Ubiquitin-conjugating enzyme E2 R2 (Ube2r2) in Mus musculus

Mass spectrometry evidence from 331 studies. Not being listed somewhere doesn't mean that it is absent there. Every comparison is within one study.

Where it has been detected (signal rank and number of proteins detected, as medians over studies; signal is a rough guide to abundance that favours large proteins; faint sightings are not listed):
- tear fluid; #90 of 1100 (1 study)
- reticulocytes; #400 of 2000 (1 study)
- striatum; #1500 of 6500 (3 studies, 1400 to 4000)
- lung adenocarcinoma cells; #1400 of 5500 (1 study)
- midbrain; #1500 of 5100 (1 study)
- skeletal muscle; #1500 of 3800 (7 studies, 960 to 2100)
- bone marrow; #2100 of 7600 (2 studies, 1900 to 2300)
- gonadal adipose tissue; #2000 of 6400 (1 study)
- neuroblastoma tumor; #2300 of 8200 (2 studies, 2100 to 2500)
- cerebellum; #2000 of 6600 (5 studies, 1600 to 2900)
- primary myoblasts; #2000 of 6000 (1 study)
- calvarial osteoblasts; #1800 of 4800 (1 study)
- subcutaneous white adipose tissue; #2000 of 6100 (3 studies, 1700 to 3000)
- lens fiber cells; #1200 of 2300 (1 study)
- sciatic nerve; #2100 of 6400 (5 studies, 1500 to 2900)
- embryonic cerebral cortex; #2000 of 6200 (2 studies, 2000 to 2100)
- gastrocnemius muscle; #1700 of 4100 (3 studies, 1600 to 2300)
- C2C12 myotubes; #1600 of 3700 (2 studies, 1400 to 1800)
- Hepa 1-6 cells; #2100 of 6100 (2 studies, 1200 to 2900)
- lung tumor-derived cells; #1200 of 2000 (1 study)
- quadriceps muscle; #1800 of 4700 (2 studies, 1700 to 1900)
- peritoneal macrophages; #2200 of 6800 (1 study)
- tenocytes; #2100 of 6200 (1 study)
- mIMCD3 cells; #2000 of 5400 (1 study)
- skin fibroblasts; #2000 of 5400 (1 study)
- rectus femoris muscle; #1400 of 2700 (1 study)
- cortical neurons; #2300 of 6500 (4 studies, 580 to 5400)
- pancreatic cancer cells; #2400 of 7100 (1 study)
- intestine; #2500 of 7800 (2 studies, 1700 to 3400)
- heart; #2000 of 4700 (13 studies, middle half 1600 to 2600)
- spinal cord stem cell cultures; #2000 of 4900 (1 study)
- induced regulatory T cells; #1800 of 3800 (1 study)
- paw skin; #2400 of 6900 (2 studies, 2200 to 2600)
- Th17 cells; #2300 of 6000 (1 study)
- pluripotent stem cells; #2500 of 7000 (1 study)
- neocortex; #2100 of 5100 (1 study)
- spleen; #2700 of 8200 (6 studies, 780 to 3700)
- soleus muscle; #2000 of 4500 (6 studies, 1500 to 3000)
- cortical cultures (Mus musculus with Human alphaherpesvirus 1); #2000 of 4100 (1 study)
- embryonic fibroblasts; #2500 of 6400 (16 studies, middle half 2000 to 3500)
- saliva; #1700 of 2700 (1 study)
- bone marrow inflammatory monocytes; #2600 of 6700 (1 study)
- hypothalamus; #2500 of 6200 (4 studies, 1200 to 3400)
- primary hepatocytes; #2200 of 4900 (2 studies, 1500 to 3000)
- cortical cultures; #2100 of 4200 (1 study)
- muscle stem cells; #2500 of 5900 (2 studies, 2100 to 2800)
- epididymal white adipose tissue; #2500 of 6200 (3 studies, 1900 to 3100)
- left ventricle; #2300 of 4900 (4 studies, 1900 to 3000)
- spinal cord; #2400 of 5400 (2 studies, 1400 to 3400)
- mast cells; #2600 of 6600 (1 study)
- head; #2500 of 5800 (1 study)
- lung fibroblasts; #2800 of 7100 (1 study)
- cardiac outflow tract; #2600 of 6200 (1 study)
- dorsal root ganglion; #3100 of 8800 (2 studies, 2600 to 3600)
- MEF cells; #2400 of 5100 (1 study)
- tibialis anterior muscle; #1800 of 2800 (1 study)
- pancreas; #2900 of 7400 (2 studies, 1900 to 3900)
- podocytes; #2900 of 7400 (1 study)
- peripheral nerve; #1800 of 2900 (1 study)
- right ventricle; #2400 of 4900 (3 studies, 2000 to 3100)
- colon; #3100 of 8200 (4 studies, 1500 to 3400)
- pancreatic epithelial cells; #2500 of 5400 (1 study)
- hepatoma cells; #3200 of 8600 (1 study)
- marginal zone B cells; #2400 of 4900 (1 study)
- splenic marginal zone B cells; #2400 of 4900 (1 study)
- cortical astrocytes; #2800 of 6500 (1 study)
- heart left ventricle; #2500 of 5100 (2 studies, 1900 to 3100)
- nucleus accumbens; #2500 of 5400 (1 study)
- inhibitory forebrain neurons; #2100 of 3800 (1 study)
- ovary; #2900 of 6900 (2 studies, 2400 to 3400)
- thymus; #3100 of 7900 (2 studies, 2400 to 3800)
- cultured microglia; #3000 of 7000 (1 study)
- hippocampus; #2800 of 6300 (16 studies, middle half 2300 to 3100)
- embryonic stem cells; #2500 of 5000 (19 studies, middle half 2100 to 3000)
- brain; #3000 of 6900 (16 studies, middle half 2700 to 3400)
- somites; #3100 of 7500 (1 study)
- hematopoietic progenitor cells; #2900 of 6600 (1 study)
- naive CD4+ T cells; #2200 of 3800 (1 study)
- NIH-3T3 cells; #2700 of 5500 (4 studies, 2400 to 3400)
- fibroblasts; #3200 of 7900 (1 study)
- kidney tubules; #2800 of 6100 (2 studies, 2300 to 3400)
- embryo; #2800 of 5700 (1 study)
- lung; #3200 of 7400 (8 studies, middle half 2900 to 3500)
- stomach; #3200 of 7700 (3 studies, 2700 to 4200)
- liver; #2800 of 5700 (47 studies, middle half 2400 to 3100)
- bEnd.3 cells; #2700 of 5300 (2 studies, 2200 to 3100)
- kidney; #2900 of 6300 (12 studies, middle half 2500 to 3600)
- hepatocytes; #2800 of 5800 (2 studies, 910 to 4700)
- retinal progenitor cells; #2600 of 4700 (1 study)
- pancreatic islets; #3100 of 7200 (4 studies, 2200 to 3400)
- kidney glomerulus; #3500 of 8800 (1 study)
- brown adipose tissue; #2900 of 6000 (5 studies, 2300 to 5000)
- CD4+ T cells; #3200 of 7100 (7 studies, 2700 to 3700)
- aorta; #2600 of 4600 (2 studies, 2500 to 2700)
- anterior presomitic mesoderm; #3300 of 7500 (1 study)
- spinal cord macrophages; #3500 of 8400 (1 study)
- Hoxb8-derived macrophages; #2800 of 5100 (2 studies, 2700 to 2800)
- small cell lung cancer cells; #2900 of 5700 (1 study)
- cortex; #3200 of 6700 (1 study)
- lymph node T cells; #3300 of 7000 (1 study)
- jejunum; #3400 of 7600 (2 studies, 3100 to 3700)
- Paneth cells; #2700 of 4600 (1 study)
- colon (Mus musculus with Citrobacter rodentium); #2700 of 4700 (1 study)
- Paneth cells (Mus musculus with Salmonella enterica); #2700 of 4600 (1 study)
- thoracic aorta; #3500 of 7900 (1 study)
- large intestine; #3400 of 7300 (1 study)
- posterior presomitic mesoderm; #3500 of 7400 (1 study)
- C2C12 cells; #3200 of 6100 (2 studies, 2200 to 4100)
- retina; #3100 of 5900 (4 studies, 2900 to 3200)
- left atrium; #3000 of 5500 (1 study)
- microglia; #3400 of 7000 (5 studies, 2600 to 3400)
- femur; #3200 of 6200 (1 study)
- B16 cells; #3000 of 5600 (1 study)
- LLC cells; #3000 of 5500 (1 study)
- astrocytes; #3400 of 6800 (2 studies, 2800 to 4000)
- E0771 cells; #3200 of 6000 (1 study)
- immortalized bone marrow-derived macrophages; #3000 of 5400 (2 studies, 2900 to 3100)
- ML-1 cells; #3500 of 7000 (1 study)
- CGR8 cells; #3300 of 6000 (1 study)
- adipose tissue; #3400 of 6500 (1 study)
- right atrium; #3200 of 5500 (1 study)
- cortico-hippocampal neurons; #2700 of 3800 (1 study)
- NSC-34 cells; #3400 of 6300 (1 study)
- cultured hippocampal neurons; #2900 of 4400 (1 study)
- gonadal white adipocytes; #3800 of 7600 (1 study)
- activated splenocytes; #3100 of 5000 (1 study)
- cerebral cortex; #3700 of 6900 (6 studies, 2200 to 5200)
- testis; #4100 of 8400 (3 studies, 2900 to 5300)
- hippocampal neurons; #3800 of 7300 (2 studies, 2600 to 5000)
- IMG microglial cells; #3900 of 7700 (2 studies, 3800 to 4000)
- pelvis; #3500 of 6100 (1 study)
- pericytes; #3200 of 5000 (1 study)
- forearm bone; #3600 of 6400 (1 study)
- CD8+ T cells; #3800 of 7100 (5 studies, 2700 to 4000)
- BV-2 cells; #3600 of 6200 (3 studies, 3200 to 3600)
- T cells; #3800 of 6800 (2 studies, 3600 to 3900)
- small intestine; #3800 of 6900 (1 study)
- Neuro-2a cells; #3900 of 7200 (2 studies, 3500 to 4300)
- B cells; #3800 of 6800 (2 studies, 3800 to 3900)
- bone marrow-derived macrophages; #3700 of 6400 (2 studies, 3200 to 4300)
- RAW264.7 cells; #3600 of 5700 (2 studies, 3500 to 3600)
- gastruloids; #3500 of 5500 (1 study)
- prefrontal cortex; #3800 of 6300 (2 studies, 3200 to 4300)
- peritoneal mast cells; #3300 of 4700 (1 study)
- N9 microglia; #3800 of 6300 (1 study)
- macrophages; #3600 of 5500 (2 studies, 3500 to 3600)
- γδT17 cells; #3800 of 6100 (1 study)
- intestinal epithelial cells; #4200 of 7300 (1 study)
- distal colon; #3800 of 6000 (1 study)
- thalamus; #4600 of 8800 (1 study)
- spleen B cells; #3600 of 5300 (1 study)
- preosteoclasts; #3700 of 5600 (1 study)
- cytotoxic T cells; #3900 of 5900 (2 studies, 3300 to 4600)
- activated B cells; #4500 of 7800 (2 studies, 4400 to 4600)
- colon epithelial cells; #4300 of 6800 (1 study)
- blood progenitor cells; #4800 of 8300 (1 study)
- glomeruli; #5200 of 9700 (1 study)
- ileum; #4200 of 6100 (1 study)
- spermatogonia; #4500 of 7300 (1 study)
- B16-F10 cells; #4700 of 7400 (1 study)
- visceral adipose tissue; #5100 of 8700 (1 study)
- subcutaneous adipose tissue; #5200 of 8700 (1 study)
- Th2 cells; #4900 of 7200 (1 study)
- embryo head; #5000 of 7400 (1 study)
- forebrain; #5300 of 7600 (1 study)

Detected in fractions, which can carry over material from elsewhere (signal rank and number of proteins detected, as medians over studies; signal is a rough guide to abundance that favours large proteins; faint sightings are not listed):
- gonadal white adipocytes, culture medium; #2000 of 6900 (1 study)
- bone marrow, cytoplasm; #2200 of 7300 (1 study)

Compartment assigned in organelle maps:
- cytoplasm; liver

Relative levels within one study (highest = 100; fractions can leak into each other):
- skeletal muscle 100, heart 89, subcutaneous white adipose tissue 72, kidney 64, down to small intestine 36
- sciatic nerve 100, dorsal root ganglion 67, paw skin 63, dorsal spinal cord 50
- fractions of neural stem cells: cytosol 100, whole 49, nucleus 6

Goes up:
- primary B cells from mouse lymph nodes | activated vs naive | 2.4× (n=3)
- B cells purified from lymph nodes of adult C57BL/6 mice | anti-CD40 (40 h) vs naive | 1.9× (n=3)
- B cells purified from lymph nodes of adult C57BL/6 mice | anti-CD40 + IL-4 (40 h) vs naive | 2.1× (n=3)
- B cells purified from lymph nodes of adult C57BL/6 mice | anti-IgM (40 h) vs naive | 2.2× (n=3)
- B cells purified from lymph nodes of adult C57BL/6 mice | anti-IgM + anti-CD40 (40 h) vs naive | 2.1× (n=3); this study has 2 more such comparisons
- cultured primary mouse mast cells | IgE and IL-4 vs untreated | 1.6× (n=4)
- cultured primary mouse mast cells | IL-4 and IL-33 vs untreated | 1.9× (n=4)
- cultured primary mouse mast cells | IgE, IL-4 and IL-33 vs untreated | 1.8× (n=4)
- oocyte-like cells (mini-oocytes) induced in culture from mouse embryonic stem cells vs fully grown oocytes collected from ovaries of mice | 4F mini-oocytes (day 21) vs in vivo fully grown oocytes | 2.7× (n=3)
- oocytes isolated from mouse ovaries | postnatal day 15 vs day 10 | 7.3× (n=6)
- sorted male germ cells from mouse testis | early pachytene vs zygotene spermatocytes | 1.6× (n=3)
- testis of 21-month-old male C57BL/6J mice | young plasma sEV injection vs PBS injection | 2.2× (n=4)

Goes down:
- membrane fraction of bone marrow cells from INR leukemic mice co-cultured with bone marrow endothelial cells | Compound 27 Elovl1 inhibitor (7 days) vs vehicle | 1.6× (n=3)
- gastrocnemius muscle of adult male mice | COX10 knockout vs wild type | 1.9× (n=3)
- oocytes isolated from mouse ovaries | postnatal day 10 vs day 5 | 1.9× (n=6)
- primary hepatocytes isolated from liver of adult male C57BL/6NTac mice and 2D-cultured vs liver of adult male C57BL/6NTac mice | 24 h 2D culture of primary hepatocytes vs whole liver | 1.9× (n=8)
- mouse RAW264.7 macrophage cell line | IFN-γ and LPS (24 h) vs untreated | 2.4× (n=3, technical repeats)
- murine T cells | hypoxia vs normoxia, wild type | 1.9× (n=4)

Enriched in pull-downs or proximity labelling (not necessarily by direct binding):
- acyl-biotin exchange pull-downs from immortalized mouse bone marrow-derived macrophages | hydroxylamine-treated vs no-hydroxylamine control, untreated cells | quantified only in untreated HA+ (n=3)
- acyl-biotin exchange pull-downs from immortalized mouse bone marrow-derived macrophages | hydroxylamine-treated vs no-hydroxylamine control, LPS-stimulated cells | quantified only in LPS HA+ (n=3)
- streptavidin pull-downs of APEX2-biotinylated proteins from the substantia nigra pars compacta of adult mice with Anxa1-Cre-targeted dopamine neurons | Anxa1-Cre APEX2 pull-down vs Cre-negative control, Lrrk2 G2019S vehicle | quantified only in G2019S vehicle (n=3)

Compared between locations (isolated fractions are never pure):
- extracellular vesicles from mouse 4T1 breast cancer cells | MoVes vs large EVs | 2.1× lower (n=3)
- FACS-sorted cells from mouse embryonic stem cell-derived gastruloids | BFP-positive vs reporter-negative cells | 1.5× lower (n=3)
- mouse neural stem cells | nucleus vs whole cell input | 8.1× lower (n=4)
- mouse neural stem cells | nucleus vs cytosol | 17× lower (n=4)